== Cspp1 Centrosome and spindle pole associated protein 1 in Mus musculus ==

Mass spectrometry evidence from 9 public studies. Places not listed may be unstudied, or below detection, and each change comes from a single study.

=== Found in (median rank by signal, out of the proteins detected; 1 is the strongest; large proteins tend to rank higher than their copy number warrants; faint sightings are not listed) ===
round spermatids | rank 2300 of 7000 (1 study)
cortical GFP-negative cells | rank 2100 of 4700 (1 study)
spermatocytes | rank 3800 of 7000 (1 study)

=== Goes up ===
sorted male germ cells from mouse testis | early pachytene vs zygotene spermatocytes | 2.3× (n=3)

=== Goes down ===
mouse embryonic fibroblasts and early iPSC colonies during reprogramming with Yamanaka factors | CYLD-deficient vs wild-type, day 3 of reprogramming | 1.8× (n=3)
mouse embryonic fibroblasts and early iPSC colonies during reprogramming with Yamanaka factors | CYLD-deficient vs wild-type, day 4 of reprogramming | 1.5× (n=3)
sorted male germ cells from mouse testis | round spermatids vs late diplotene spermatocytes | 2.1× (n=3)

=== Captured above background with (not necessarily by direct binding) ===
biotinylated proteins captured from hippocampal CA1 of mice | PSD95-TurboID in stratum oriens vs control TurboID | quantified only in Stratum oriens (n=4)
biotinylated proteins captured from hippocampal CA1 of mice | PSD95-TurboID in stratum radiatum vs control TurboID | quantified only in Stratum radiatum (n=4)

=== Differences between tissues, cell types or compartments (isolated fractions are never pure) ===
Mus musculus | GFP-positive interneurons vs GFP-negative cells, both from sham mice | 1.6× higher (n=6)
Mus musculus | GFP-positive interneurons vs GFP-negative cells, both sham | 3.2× lower (n=6)

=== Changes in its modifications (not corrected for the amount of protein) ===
S869 phosphorylation (B2RX88): mouse 3T3-L1 adipocytes differentiated in culture | chronic insulin vs untreated, both insulin-stimulated | 2.7× higher (n=4)
S869 phosphorylation (B2RX88): mouse 3T3-L1 adipocytes differentiated in culture | TNF vs untreated, both insulin-stimulated | 1.5× higher (n=4)
S869 phosphorylation (B2RX88): mouse Ba/F3 pro-B cells expressing JAK2 | JAK2 V617F vs wild-type JAK2, both untreated | 1.7× higher (n=4)
S869 phosphorylation (B2RX88): ULK1/ULK2 double knockout mouse embryonic fibroblasts | HBSS starvation (1 h) vs fed DMEM, in ULK1-re-expressing cells | 1.5× lower (n=5)
S869 phosphorylation (B2RX88): mouse NMuMG mammary epithelial cells stably expressing the indicated construct | Fgfr2 lacking exon 18 overexpression vs GFP | 1.5× lower (n=4)
S915 phosphorylation (B2RX88): ULK1/ULK2 double knockout mouse embryonic fibroblasts | HBSS starvation (1 h) vs fed DMEM, in ULK1-re-expressing cells | 1.6× lower (n=5)